**MRPS27 (Mitochondrial ribosomal protein S27) in Sus scrofa**

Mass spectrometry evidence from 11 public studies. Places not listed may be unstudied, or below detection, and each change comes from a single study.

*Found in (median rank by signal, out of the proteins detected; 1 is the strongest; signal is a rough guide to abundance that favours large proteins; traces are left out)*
* anterior pituitary cells — no. 1100 of 6400 (1 study)
* pancreatic ductal organoids — no. 1600 of 8300 (1 study)
* longissimus dorsi muscle — no. 1300 of 5100 (1 study)
* stomach pylorus — no. 1100 of 3000 (1 study)
* duodenum — no. 1400 of 3500 (1 study)
* heart left ventricle — no. 1700 of 3500 (1 study)
* jejunum — no. 1800 of 3500 (1 study)
* distal colon — no. 1700 of 3200 (1 study)
* liver — no. 2300 of 5600 (1 study)
* proximal colon — no. 1900 of 3500 (1 study)
* granulosa cells — no. 2300 of 3700 (2 studies, 1600 to 3000)
* pancreas — no. 3600 of 6500 (2 studies, 2500 to 4600)
* endometrium — no. 3500 of 5100 (1 study)

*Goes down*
* 6 months vs 0 months old, small-body Lijiang pigs, in longissimus dorsi muscle of small-body Lijiang pigs: 3.3× (n=3)